== Zymomonas mobilis ZMO0855 Polyprenyl synthetase ==

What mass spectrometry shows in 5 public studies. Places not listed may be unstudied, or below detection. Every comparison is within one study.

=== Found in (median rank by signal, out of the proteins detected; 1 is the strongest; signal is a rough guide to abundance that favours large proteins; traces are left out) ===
- cultured cells: #250 of 1500 (5 studies, 180 to 450)

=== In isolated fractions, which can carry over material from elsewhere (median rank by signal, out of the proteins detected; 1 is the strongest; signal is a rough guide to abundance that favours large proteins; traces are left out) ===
- cultured cells, culture medium: #180 of 1200 (1 study)

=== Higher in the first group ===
- Zymomonas mobilis ZM4 cultures grown anaerobically | 25% hydrolysate vs minimal medium | 1.8-fold (n=3)
- Zymomonas mobilis ZM4 cultures grown anaerobically | 50% hydrolysate vs minimal medium | 2.3-fold (n=3)
- Zymomonas mobilis ZM4 cultures grown anaerobically | 100% hydrolysate vs minimal medium | 2.4-fold (n=3)

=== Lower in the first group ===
- cell pellets of Zymomonas mobilis ZM4 expressing Caulobacter crescentus glycosyl hydrolase GH3 | cellobiose-adapted growth vs glucose growth | 2-fold (n=3)
- extracellular fraction (culture supernatant) of Zymomonas mobilis ZM4 expressing Caulobacter crescentus glycosyl hydrolase GH3 | cellobiose-adapted growth vs glucose growth | 2.5-fold (n=3)
- extracellular fraction (culture supernatant) of Zymomonas mobilis ZM4 expressing Caulobacter crescentus glycosyl hydrolase GH3 | sucrose-adapted growth vs glucose growth | 2.2-fold (n=3)
- Zymomonas mobilis ZM4 cells grown in rich medium with glucose | aerobic vs anaerobic growth, rich medium, stationary phase | 1.5-fold (n=3)
- Zymomonas mobilis ZM4 cells grown in minimal medium with glucose vs Zymomonas mobilis ZM4 cells grown in rich medium with glucose | minimal vs rich medium, anaerobic, stationary phase | 2-fold (n=3)